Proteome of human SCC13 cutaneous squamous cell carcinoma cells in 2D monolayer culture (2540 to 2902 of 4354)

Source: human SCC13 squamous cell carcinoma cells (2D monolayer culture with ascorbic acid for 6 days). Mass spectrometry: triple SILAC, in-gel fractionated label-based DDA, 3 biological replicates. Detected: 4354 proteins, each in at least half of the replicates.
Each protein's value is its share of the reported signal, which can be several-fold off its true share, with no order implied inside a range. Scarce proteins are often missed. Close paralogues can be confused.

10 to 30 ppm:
ABCB10; ACY1; ADAM15; ADO; AFTPH; AK3; ALDH6A1; ALG5; ANKMY2; ANKRD13A; ANO10; APOL2; APPL1; ARAF; ARAP1; ARFGAP3; ARFIP2; ARHGAP5; ARHGEF16; ARHGEF17; ARHGEF18; ARHGEF40; ARIH2; ARMC9; ASNS; ATG4B; ATP5PB; ATP5PO.
ATP6V0A1; ATP6V1D; ATRIP; ATXN3; BAG5; BCS1L; BICD2; BRIX1; C2CD5; C3; C9orf78; CALM1; CAMSAP1; CCDC50; CCDC86; CCS; CCZ1/CCZ1B; CD99; CDH3; CDK17/CDK18; CDK4; CEP41; CHAF1B; CHD8; CHEK1; CHLSN; CHMP1B; CHMP3.
CHMP4A; CIZ1; CMSS1; CNN1; CNTNAP1; COG1; COG2; COG3; COG4; COL4A2; COL5A2; COMT; COPS7B; CPSF4; CRAT; CROT; CRTAP; CSNK1D; CSNK2B; CSRP2; CTSA; CUL7; CWC27; DAB2; DCAF1; DCAF7; DCP1A; DDX20.
DDX23; DDX60; DHTKD1; DKK1; DMAP1; DNAJB12; DNAJB4; DOCK10; DST; DTD1; ECE1; EDC3; EFHD1; EHMT2; EIF5A/EIF5AL1; ELF1; ELMO2; EP400; EPB41L3; EPCAM; ERBIN; ERC1; ERCC2; ERI1; EXOSC7; FAM91A1; FAM98A; FAT3.
FBXO7; FCHO2; FMR1; FOXK2; GIT1; GLMN; GMDS; GNA11; GNAI1; GOLGA1; GOLGA3; GPX1; GTF3C5; H1-1; H1-10; H2AZ2/H2AZ1; HAGH; HARS2; HEATR6; HELLS; HERC2; HIP1; HLA-F; HMGA1; HSF1; HSPA12A; IAH1; IFIT5.
IFRD2; INTS13; INTS3; INTS4; INTS6; IPO11; IQSEC1; IRF2BP1; ISY1; ITGB5; ITSN2; Uncharacterized protein (K7EQG2); KCTD12; KDSR; KIF21A; KLC4; L2HGDH; LENG9; LMF2; LNPEP; LOXL2; LPXN; LRWD1; LTV1; MACROH2A2; MANBA; MAP2K1; MAP3K7.
MAP4K5; MAP7D3; MAPKAPK2; MARCKSL1; MBD1; MCU; MED15; MEN1; MGA; MGAT1; MINPP1; MIPEP; MLF2; MMTAG2; MOB1A/MOB1B; MORF4L1; MPDZ; MPZL1; MRPL16; MRPL46; MRPL9; MRPS15; MRPS7; MSTO1; MTMR6; MTO1; MVB12A; MX2.
MYL6; MYO5A; MYO9A; NAA30; NAA35; NCBP1; NCK2; NDC1; NDRG3; NECTIN2; NEDD1; NEK7; NELFA; NELFB; NEU1; NF1; NIPSNAP1; NLE1; NNMT; NOC2L; NOMO1; NPEPL1; NR3C1; NSUN5; NUB1; NUBP1; NUP58; OASL.
OBSL1; OPTN; OSTF1; PAAF1; PAFAH1B2; PAK1IP1; PALS1; PANK4; PARD3; PARG; PARVA; PATL1; PAXBP1; PDCD4; PDLIM4; PGRMC2; PHF2; PHLDB2; PIGT; PIK3C3; PLEKHF1; PLEKHG3; PLOD2; PLS1; PNKP; POLG; POLQ; POLR1E.
POLR3A; POU2F1; PPIE; PPP2R1B; PRKD2; PRRC2B; PSMB3; PTPRK; PTPRS; PUM3; PURA; QSER1; QTRT2; RAB1A; RABGGTB; RAI1; RBBP5; RBM12B; RBM33; RBM7; RBMS2; RBPJ; RDH14; RER1; RETSAT; RHOT2; RIC8A; RIMOC1.
RNASEH2A; RPL26/RPL26L1; RPP38; RPS10; RRAGC/RRAGD; RRAS2; RRM2B; RTF2; SACS; SAMD1; SBNO1; SCPEP1; SENP3; SEPHS1; SERPINB1; SERPINB8; SH2D4A; SIRT5; SLC16A3; SLC20A1; SLC30A1; SLC35B2; SLC38A1; SLC44A2; SMARCAD1; SMTN; SON; SOWAHC.
SOX15; SP1; SPAG7; SPCS2; SPR; SRA1; STAG2; STARD13; STXBP1; SURF6; SYNJ2; TAF6; TAOK2; TARBP1; TASOR; TASOR2; TBC1D2; TBC1D5; TM9SF3; TMED9; TMEM119; TMEM165; TMEM87A; TNRC6B; TPM2; TPT1; TRAPPC8; TRIM24.
TRIP11; TRIP13; TRMT61A; TRRAP; TTC27; TTK; U2SURP; UACA; UBE2M; UBE2S; UBR2; UCHL1; UFSP2; UTP6; VIRMA; VPS26C; VPS53; WAC; WASH3P/WASH2P/WASHC1; WDR4; WDR70; WFS1; YIF1A; YME1L1; YTHDC2; ZC3HAV1L; ZNF148.